CORO1A, Coronin, Felis catus

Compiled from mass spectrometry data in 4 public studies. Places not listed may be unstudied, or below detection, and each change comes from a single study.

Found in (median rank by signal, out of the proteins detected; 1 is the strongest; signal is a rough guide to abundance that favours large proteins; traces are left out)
  brain [no. 550 of 1300 (1 study)]
  blood serum [no. 680 of 1600 (1 study)]
  connective tissue [no. 730 of 1800 (1 study)]
  renal cortex [no. 880 of 2600 (1 study)]
  renal medulla [no. 1400 of 2400 (1 study)]